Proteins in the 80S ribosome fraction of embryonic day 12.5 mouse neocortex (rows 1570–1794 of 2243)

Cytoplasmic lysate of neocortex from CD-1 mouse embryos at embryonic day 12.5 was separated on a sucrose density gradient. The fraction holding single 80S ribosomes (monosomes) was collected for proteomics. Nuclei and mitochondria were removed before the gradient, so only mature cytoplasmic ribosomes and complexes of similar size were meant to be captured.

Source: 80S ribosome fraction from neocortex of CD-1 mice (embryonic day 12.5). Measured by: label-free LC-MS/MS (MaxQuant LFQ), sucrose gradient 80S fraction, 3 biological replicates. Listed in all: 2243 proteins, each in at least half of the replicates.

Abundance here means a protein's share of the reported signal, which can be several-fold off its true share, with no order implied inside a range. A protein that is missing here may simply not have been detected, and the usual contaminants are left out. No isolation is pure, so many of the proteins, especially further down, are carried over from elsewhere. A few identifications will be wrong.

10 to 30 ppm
Acsl3 – Fatty acid CoA ligase Acsl3 [Q9CZW4]; usual location: mitochondrion and peroxisome
Adgrl2 – Adhesion G protein-coupled receptor L2 [A0A0G2JFV3]
Afdn – Afadin [Q9QZQ1]; usual location: cell junction and adherens junction
Amfr – E3 ubiquitin-protein ligase AMFR [Q9R049]; usual location: endoplasmic reticulum
Ankrd28 – Serine/threonine-protein phosphatase 6 regulatory ankyrin repeat subunit A [Q505D1]; usual location: nucleus and nucleoplasm
Ap3b1 – AP-3 complex subunit beta-1 [Q9Z1T1]; usual location: cytoplasmic vesicle and clathrin-coated vesicle membrane
Apoa4 – Apolipoprotein A-IV [P06728]; usual location: secreted
Apool – MICOS complex subunit Mic27 [Q78IK4]; usual location: mitochondrion
Arl8a – ADP-ribosylation factor-like protein 8A [Q8VEH3]; usual location: late endosome membrane and lysosome
Arpc5 – Actin-related protein 2/3 complex subunit 5 [Q9CPW4]; usual location: cytoplasm and cytoskeleton
Ascc2 – Activating signal cointegrator 1 complex subunit 2 [Q91WR3]; usual location: nucleus
Ascc3 – Activating signal cointegrator 1 complex subunit 3 [E9PZJ8]; usual location: nucleus and cytoplasm
Ash2l – Set1/Ash2 histone methyltransferase complex subunit ASH2 [Q91X20]; usual location: nucleus
Asph – Aspartyl/asparaginyl beta-hydroxylase [Q8BSY0]; usual location: endoplasmic reticulum and sarcoplasmic reticulum membrane
Atp5mk – ATP synthase F(0) complex subunit k, mitochondrial [Q78IK2]; usual location: mitochondrion
Atp6v1d – V-type proton ATPase subunit D [P57746]; usual location: membrane and cytoplasmic vesicle
Atp9a – Phospholipid-transporting ATPase [A2AQC3]
B3galt6 – Beta-1,3-galactosyltransferase 6 [Q91Z92]; usual location: Golgi
Bnip1 – Vesicle transport protein SEC20 [Q6QD59]; usual location: endoplasmic reticulum and mitochondrion
Btaf1 – B-TFIID TATA-box binding protein associated factor 1 [E9QAE3]
Btbd2 – BTB domain containing 2 [E9PY28]
C3 – Complement C3 [P01027]; usual location: secreted and cell surface
Cacna2d1 – Voltage-dependent calcium channel subunit alpha-2/delta-1 [O08532]; usual location: membrane and cell membrane
Cadm4 – Cell adhesion molecule 4 [Q8R464]; usual location: membrane
Casc3 – Protein CASC3 [Q8K3W3]; usual location: cytoplasm and perinuclear region
Ccdc177 – Coiled-coil domain-containing protein 177 [Q3UHB8]
Ccdc90b – Coiled-coil domain-containing protein 90B, mitochondrial [Q8C3X2]; usual location: mitochondrion
Ccnk – Cyclin-K [O88874]; usual location: nucleus
Cdk13 – Cyclin-dependent kinase 13 [Q69ZA1]; usual location: nucleus
Cdk9 – Cyclin-dependent kinase 9 [Q99J95]; usual location: nucleus and cytoplasm
Clpb – Mitochondrial disaggregase [Q60649]; usual location: mitochondrion
Clptm1 – Putative lipid scramblase CLPTM1 [Q8VBZ3]; usual location: membrane
Cnot11 – CCR4-NOT transcription complex subunit 11 [Q9CWN7]; usual location: cytoplasm and nucleus
Cnot2 – CCR4-NOT transcription complex subunit 2 [Q8C5L3]; usual location: cytoplasm and nucleus
Cnot6 – CCR4-NOT transcription complex subunit 6 [Q8K3P5]; usual location: cytoplasm and nucleus
Cog3 – Conserved oligomeric Golgi complex subunit 3 [E9QL65]
Colgalt1 – Procollagen galactosyltransferase 1 [Q8K297]; usual location: endoplasmic reticulum
Commd3 – COMM domain-containing protein 3 [Q63829]; usual location: cytoplasm and nucleus
Ctcf – Transcriptional repressor CTCF [Q61164]; usual location: nucleus and nucleoplasm
Cul5 – Cullin-5 [Q9D5V5]; usual location: nucleus
Ddx55 – ATP-dependent RNA helicase DDX55 [Q6ZPL9]; usual location: nucleus and nucleoplasm
Decr1 – 2,4-dienoyl-CoA reductase [(3E)-enoyl-CoA-producing], mitochondrial [Q9CQ62]; usual location: mitochondrion
Dera – Deoxyribose-phosphate aldolase [Q91YP3]; usual location: cytoplasm and cytoplasmic granule
Dnajb6 – DnaJ homolog subfamily B member 6 [O54946]; usual location: cytoplasm and perinuclear region
Dock6 – Dedicator of cytokinesis protein 6 [Q8VDR9]; usual location: cytoplasm and perinuclear region
Dop1b – Protein DOP1B [Q3UHQ6]; usual location: early endosome membrane and Golgi
Dzip3 – E3 ubiquitin-protein ligase DZIP3 [Q7TPV2]; usual location: cytoplasm
Echs1 – Enoyl-CoA hydratase, mitochondrial [Q8BH95]; usual location: mitochondrion
Ei24 – Etoposide-induced protein 2.4 [Q61070]; usual location: nucleus and cytoplasm
Eif2b1 – Translation initiation factor eIF2B subunit alpha [Q99LC8]; usual location: cytoplasm and cytosol
Eif2b2 – Translation initiation factor eIF2B subunit beta [Q99LD9]; usual location: cytoplasm and cytosol
Eif2b5 – Translation initiation factor eIF2B subunit epsilon [Q8CHW4]; usual location: cytoplasm and cytosol
Eif4e – Eukaryotic translation initiation factor 4E [P63073]; usual location: cytoplasm and p-body
Eif4g2 – Eukaryotic translation initiation factor 4 gamma 2 [G3XA17]
Emc10 – ER membrane protein complex subunit 10 [Q3TAS6]; usual location: secreted and endoplasmic reticulum
Eml4 – Echinoderm microtubule-associated protein-like 4 [Q3UMY5]; usual location: cytoplasm and cytoskeleton
Epb41l1 – Band 4.1-like protein 1 [Q9Z2H5]; usual location: cytoplasm and cytoskeleton
Ergic2 – Endoplasmic reticulum-Golgi intermediate compartment protein 2 [Q9CR89]; usual location: endoplasmic reticulum and Golgi
Erlec1 – Endoplasmic reticulum lectin 1 [Q8VEH8]; usual location: endoplasmic reticulum
Ermp1 – Endoplasmic reticulum metallopeptidase 1 [Q3UVK0]; usual location: endoplasmic reticulum
Exoc1 – Exocyst complex component 1 [Q8R3S6]; usual location: midbody and midbody ring
Exoc3 – Exocyst complex component 3 [Q6KAR6]; usual location: cytoplasm and perinuclear region
Exoc5 – Exocyst complex component 5 [Q3TPX4]; usual location: cytoplasm and midbody
Exoc6b – Exocyst complex component 6B [A6H5Z3]
Exoc7 – Exocyst complex component 7 [O35250]; usual location: cytoplasm and cytosol
Exosc1 – Exosome complex component CSL4 [Q9DAA6]; usual location: nucleus and nucleolus
Extl2 – Exostosin-like 2 [Q9ES89]; usual location: endoplasmic reticulum
Fam162a – Protein FAM162A [Q9D6U8]; usual location: mitochondrion
Fam8a1 – Family with sequence similarity 8, member A1 [Q3URQ4]
Fam98a – Protein FAM98A [Q3TJZ6]
Fbxo45 – F-box/SPRY domain-containing protein 1 [Q8K3B1]; usual location: secreted and postsynaptic cell membrane
Fv1 – Friend virus susceptibility protein 1 [P70213]
Fyttd1 – UAP56-interacting factor [Q91Z49]; usual location: nucleus and nucleoplasm
Galnt1 – Polypeptide N-acetylgalactosaminyltransferase 1 [O08912]; usual location: Golgi and secreted
Gatad2a – Transcriptional repressor p66 alpha [Q8CHY6]; usual location: nucleus and chromosome
Gdi2 – Rab GDP dissociation inhibitor beta [Q61598]; usual location: cytoplasm and membrane
Gdpd1 – Lysophospholipase D GDPD1 [Q9CRY7]; usual location: cytoplasm and membrane
Gemin7 – Gem-associated protein 7 [Q9CWY4]; usual location: nucleus and nucleoplasm
Gfpt1 – Glutamine--fructose-6-phosphate aminotransferase [isomerizing] 1 [P47856]
Glul – Glutamine synthetase [P15105]; usual location: cytoplasm and cytosol
Glyr1 – Cytokine-like nuclear factor N-PAC [Q922P9]; usual location: nucleus and chromosome
Golga2 – Golgin subfamily A member 2 [Q921M4]; usual location: Golgi and endoplasmic reticulum
Golm1 – Golgi membrane protein 1 [Q91XA2]; usual location: Golgi
Got2 – Aspartate aminotransferase, mitochondrial [P05202]; usual location: mitochondrion and cell membrane
Gpaa1 – GPI-anchor transamidase component GPAA1 [Q9WTK3]; usual location: endoplasmic reticulum
Gpx8 – Probable glutathione peroxidase 8 [Q9D7B7]; usual location: membrane
Grb10 – Growth factor receptor-bound protein 10 [Q60760]; usual location: cytoplasm
Hnrnpl – Heterogeneous nuclear ribonucleoprotein L [Q8R081]; usual location: nucleus and nucleoplasm
Homer1 – Homer protein homolog 1 [Q9Z2Y3]; usual location: cytoplasm and postsynaptic density
Hsd17b4 – Peroxisomal multifunctional enzyme type 2 [P51660]; usual location: peroxisome
Hspbp1 – Hsp70-binding protein 1 [Q99P31]
Ift122 – Intraflagellar transport protein 122 homolog [Q6NWV3]; usual location: cell projection and cilium
Ints11 – Integrator complex subunit 11 [Q9CWS4]; usual location: nucleus and cytoplasm
Ints12 – Integrator complex subunit 12 [Q9D168]; usual location: nucleus
Iqcb1 – IQ calmodulin-binding motif-containing protein 1 [Q8BP00]; usual location: cytoplasm and cytoskeleton
Isyna1 – Inositol-3-phosphate synthase 1 [Q9JHU9]; usual location: cytoplasm
Itgav – Integrin alpha-V [P43406]; usual location: cell membrane and cell junction
Itm2b – Integral membrane protein 2B [O89051]; usual location: Golgi and cell membrane
Jakmip2 – Janus kinase and microtubule interacting protein 2 [D3YXK0]
Kiaa1549 – UPF0606 protein KIAA1549 [Q68FD9]; usual location: membrane and cell projection
Kiaa2013 – Uncharacterized protein KIAA2013 [Q91X21]; usual location: membrane
Kpna1 – Importin subunit alpha-5 [Q60960]; usual location: cytoplasm and nucleus
Krr1 – KRR1 small subunit processome component homolog [Q8BGA5]; usual location: nucleus and nucleolus
Lamp1 – Lysosome-associated membrane glycoprotein 1 [P11438]; usual location: lysosome and endosome membrane
Lamp2 – Lysosome-associated membrane glycoprotein 2 [P17047]; usual location: lysosome and endosome membrane
Lamtor2 – Ragulator complex protein LAMTOR2 [Q9JHS3]; usual location: late endosome membrane and lysosome
Lamtor3 – Ragulator complex protein LAMTOR3 [O88653]; usual location: late endosome membrane
Lnpep – Leucyl-cystinyl aminopeptidase [Q8C129]; usual location: cell membrane and endomembrane system
Lnpk – Endoplasmic reticulum junction formation protein lunapark [Q7TQ95]; usual location: endoplasmic reticulum
Lrp8 – Low-density lipoprotein receptor-related protein 8 [Q924X6]; usual location: cell membrane and secreted
Lrrc4b – Leucine-rich repeat-containing protein 4B [P0C192]; usual location: membrane and presynaptic cell membrane
Maco1 – Macoilin [Q7TQE6]; usual location: rough endoplasmic reticulum membrane and nucleus
Mdh2 – Malate dehydrogenase, mitochondrial [P08249]; usual location: mitochondrion
Med10 – Mediator of RNA polymerase II transcription subunit 10 [Q9CXU0]; usual location: nucleus
Med15 – Mediator of RNA polymerase II transcription subunit 15 [Q924H2]; usual location: cytoplasm and nucleus
Med27 – Mediator of RNA polymerase II transcription subunit 27 [Q9DB40]; usual location: nucleus
Mfge8 – Lactadherin [P21956]; usual location: membrane and secreted
Mib1 – E3 ubiquitin-protein ligase MIB1 [Q80SY4]; usual location: cytoplasm and cytoskeleton
Mif – Macrophage migration inhibitory factor [P34884]; usual location: secreted and cytoplasm
Mlst8 – Target of rapamycin complex subunit LST8 [Q9DCJ1]; usual location: lysosome and cytoplasm
Mrpl33 – Large ribosomal subunit protein bL33m [Q9CQP0]; usual location: mitochondrion
Mrps14 – Small ribosomal subunit protein uS14m [Q9CR88]; usual location: mitochondrion
Mrps21 – Small ribosomal subunit protein bS21m [P58059]; usual location: mitochondrion
Mzt1 – Mitotic-spindle organizing protein 1 [Q8BUR9]; usual location: cytoplasm and cytoskeleton
Nap1l4 – Nucleosome assembly protein 1-like 4 [Q78ZA7]; usual location: nucleus and cytoplasm
Ncdn – Neurochondrin [Q9Z0E0]; usual location: cytoplasm and cytosol
Nhp2 – H/ACA ribonucleoprotein complex subunit 2 [Q9CRB2]; usual location: nucleus and nucleolus
Nip7 – 60S ribosome subunit biogenesis protein NIP7 homolog [Q9CXK8]; usual location: nucleus and nucleolus
Nmnat1 – Nicotinamide/nicotinic acid mononucleotide adenylyltransferase 1 [Q9EPA7]; usual location: nucleus and cytoplasm
Nptn – Neuroplastin [P97300]; usual location: cell membrane and postsynaptic density
Nsa2 – Ribosome biogenesis protein NSA2 homolog [Q9CR47]; usual location: nucleus and nucleolus
Nup210 – Nuclear pore membrane glycoprotein 210 [Q9QY81]; usual location: nucleus and nuclear pore complex
Obsl1 – Obscurin-like protein 1 [D3YYU8]; usual location: cytoplasm and perinuclear region
Opa1 – Dynamin-like GTPase OPA1, mitochondrial [P58281]; usual location: mitochondrion
P4hb – Protein disulfide-isomerase [P09103]; usual location: endoplasmic reticulum and melanosome
Pald1 – Paladin [P70261]; usual location: cytoplasm and cytosol
Pbdc1 – Protein PBDC1 [Q9D0B6]
Pcdhgc3 – Protocadherin gamma-C3 [Q91XX1]
Pde4dip – Myomegalin [Q80YT7]; usual location: cytoplasm and cytoskeleton
Pex10 – Peroxisome biogenesis factor 10 [B1AUE5]; usual location: peroxisome
Pfdn5 – Prefoldin subunit 5 [Q9WU28]; usual location: nucleus
Pgghg – Protein-glucosylgalactosylhydroxylysine glucosidase [Q8BP56]
Phf2 – Lysine-specific demethylase PHF2 [Q9WTU0]; usual location: nucleus and nucleolus
Phf6 – PHD finger protein 6 [Q9D4J7]; usual location: nucleus and nucleolus
Plod3 – Multifunctional procollagen lysine hydroxylase and glycosyltransferase LH3 [Q9R0E1]; usual location: rough endoplasmic reticulum and endoplasmic reticulum
Plp2 – Proteolipid protein 2 [Q9R1Q7]; usual location: membrane
Podxl2 – Podocalyxin-like protein 2 [Q8CAE9]; usual location: membrane
Pole2 – DNA polymerase epsilon subunit 2 [O54956]; usual location: nucleus
Polr1b – DNA-directed RNA polymerase I subunit RPA2 [P70700]; usual location: nucleus and nucleolus
Polr2i – DNA-directed RNA polymerase II subunit RPB9 [P60898]; usual location: nucleus and nucleolus
Polr2j – DNA-directed RNA polymerase II subunit RPB11 [O08740]; usual location: nucleus
Polr3c – DNA-directed RNA polymerase III subunit RPC3 [Q9D483]; usual location: nucleus
Polr3d – DNA-directed RNA polymerase III subunit RPC4 [Q91WD1]; usual location: nucleus
Pomgnt2 – Protein O-linked-mannose beta-1,4-N-acetylglucosaminyltransferase 2 [Q8BW41]; usual location: endoplasmic reticulum
Pomp – Proteasome maturation protein [Q9CQT5]; usual location: cytoplasm and cytosol
Ppic – Peptidyl-prolyl cis-trans isomerase C [P30412]; usual location: cytoplasm
Ppig – Peptidyl-prolyl cis-trans isomerase G [A2AR02]; usual location: nucleus
Ppp1cc – Serine/threonine-protein phosphatase PP1-gamma catalytic subunit [P63087]; usual location: cytoplasm and nucleus
Ppp1r21 – Protein phosphatase 1 regulatory subunit 21 [Q3TDD9]; usual location: early endosome
Ppp1r9b – Neurabin-2 [Q6R891]; usual location: cytoplasm and cytoskeleton
Ppp4r3a – Serine/threonine-protein phosphatase 4 regulatory subunit 3A [Q6P2K6]; usual location: cytoplasm and cytoskeleton
Prp4k – Serine/threonine-protein kinase PRP4 homolog [Q61136]; usual location: nucleus and chromosome
Psat1 – Phosphoserine aminotransferase [Q99K85]
Psip1 – PC4 and SFRS1-interacting protein [Q99JF8]; usual location: nucleus
Psmf1 – Proteasome inhibitor PI31 subunit [Q8BHL8]; usual location: cytoplasm and endoplasmic reticulum
Ptdss2 – Phosphatidylserine synthase 2 [Q9Z1X2]; usual location: endoplasmic reticulum and membrane
Rab3a – Ras-related protein Rab-3A [P63011]; usual location: cytoplasm and cytosol
Rae1 – mRNA export factor [Q8C570]; usual location: cytoplasm and nucleus
Ralgapb – Ral GTPase-activating protein subunit beta [Q8BQZ4]
Rbm14 – RNA-binding protein 14 [Q8C2Q3]; usual location: nucleus and nucleolus
Rbm19 – Probable RNA-binding protein 19 [Q8R3C6]; usual location: nucleus and nucleolus
Rbx1 – E3 ubiquitin-protein ligase RBX1 [P62878]; usual location: cytoplasm and nucleus
Reln – Reelin [Q60841]; usual location: secreted and extracellular space
Rhob – Rho-related GTP-binding protein RhoB [P62746]; usual location: late endosome membrane and cell membrane
Rpap3 – RNA polymerase II-associated protein 3 [Q9D706]
Rpf2 – Ribosome production factor 2 homolog [Q9JJ80]; usual location: nucleus and nucleolus
Rpp14 – Ribonuclease P protein subunit p14 [Q9CQH8]; usual location: nucleus and nucleolus
Rpp40 – Ribonuclease P protein subunit p40 [Q8R1F9]; usual location: nucleus and nucleolus
Rsl24d1 – Probable ribosome biogenesis protein RLP24 [Q99L28]; usual location: nucleus and nucleolus
Sart1 – U4/U6.U5 tri-snRNP-associated protein 1 [Q9Z315]; usual location: nucleus
Sccpdh – Saccharopine dehydrogenase-like oxidoreductase [Q8R127]
Sdad1 – Protein SDA1 homolog [Q80UZ2]; usual location: nucleus and nucleolus
Septin3 – Neuronal-specific septin-3 [A0A2R8W6V9]
Sfxn3 – Sideroflexin-3 [Q91V61]; usual location: mitochondrion
Slc25a20 – Mitochondrial carnitine/acylcarnitine carrier protein [Q9Z2Z6]; usual location: mitochondrion
Slc4a1 – Band 3 anion transport protein [P04919]; usual location: cell membrane and basolateral cell membrane
Slc8a1 – Sodium/calcium exchanger 1 [P70414]; usual location: cell membrane
Smarca5 – SWI/SNF-related matrix-associated actin-dependent regulator of chromatin subfamily A member 5 [Q91ZW3]; usual location: nucleus and chromosome
Sort1 – Sortilin [Q6PHU5]; usual location: Golgi and endosome membrane
Spata31h1 – SPATA31 subfamily H member 1 [A0A1W2P6U8]
Src – Proto-oncogene tyrosine-protein kinase Src [P05480]; usual location: cell membrane and mitochondrion
Srpra – Signal recognition particle receptor subunit alpha [Q9DBG7]; usual location: endoplasmic reticulum
Srsf10 – Serine/arginine-rich splicing factor 10 [Q9R0U0]; usual location: nucleus
Ssr3 – Translocon-associated protein subunit gamma [Q9DCF9]; usual location: endoplasmic reticulum
Stx1b – Syntaxin-1B [P61264]; usual location: membrane
Stx7 – Syntaxin-7 [O70439]; usual location: early endosome membrane
Svil – Supervillin [Q8K4L3]; usual location: cell membrane and cytoplasm
Taf5l – TAF5-like RNA polymerase II p300/CBP-associated factor-associated factor 65 kDa subunit 5L [Q91WQ5]; usual location: nucleus
Taf9/Taf9b – Transcription initiation factor TFIID subunit 9 [Q8VI33]; usual location: nucleus
Thoc7 – THO complex subunit 7 homolog [Q7TMY4]; usual location: cytoplasm and nucleus
Tln1 – Talin-1 [P26039]; usual location: cell projection and ruffle membrane
Tnc – Tenascin [Q80YX1]; usual location: secreted and extracellular space
Tpbg – Trophoblast glycoprotein [Q9Z0L0]; usual location: cell membrane
Trafd1 – TRAF-type zinc finger domain-containing protein 1 [Q3UDK1]
Trappc4 – Trafficking protein particle complex subunit 4 [Q9ES56]; usual location: postsynaptic cell membrane and Golgi
Trappc5 – Trafficking protein particle complex subunit 5 [Q9CQA1]; usual location: Golgi and endoplasmic reticulum
Tubgcp5 – Gamma-tubulin complex component 5 [Q8BKN5]; usual location: cytoplasm and cytoskeleton
Twf1 – Twinfilin-1 [Q91YR1]; usual location: cytoplasm and cytoskeleton
Txn – Thioredoxin [P10639]; usual location: nucleus and cytoplasm
Ube2i – SUMO-conjugating enzyme UBC9 [P63280]; usual location: nucleus and cytoplasm
Ufm1 – Ubiquitin-fold modifier 1 [P61961]; usual location: nucleus and cytoplasm
Usp10 – Ubiquitin carboxyl-terminal hydrolase 10 [P52479]; usual location: cytoplasm and nucleus
Vamp3 – Vesicle-associated membrane protein 3 [P63024]; usual location: early endosome membrane and recycling endosome membrane
Vat1 – Synaptic vesicle membrane protein VAT-1 homolog [Q62465]; usual location: cytoplasm and mitochondrion
Vps35 – Vacuolar protein sorting-associated protein 35 [Q9EQH3]; usual location: cytoplasm and membrane
Vps52 – Vacuolar protein sorting-associated protein 52 homolog [Q8C754]; usual location: Golgi and endosome membrane
Wdr35 – WD repeat-containing protein 35 [Q8BND3]; usual location: cytoplasm and cytoskeleton
Wdr5 – WD repeat-containing protein 5 [P61965]; usual location: nucleus
Wdr91 – WD repeat-containing protein 91 [Q7TMQ7]; usual location: early endosome membrane and late endosome membrane
Zdhhc13 – Palmitoyltransferase ZDHHC13 [Q9CWU2]; usual location: Golgi and cytoplasmic vesicle membrane
Zdhhc17 – Palmitoyltransferase ZDHHC17 [Q80TN5]; usual location: Golgi and cytoplasmic vesicle membrane
Zfp41 – Zinc finger protein 41 [Q02526]; usual location: nucleus
Znf219 – Zinc finger protein 219 [Q6IQX8]; usual location: nucleus
Znf423 – Zinc finger protein 423 [Q80TS5]; usual location: nucleus
Zwilch – Protein zwilch homolog [Q8R060]; usual location: chromosome and centromere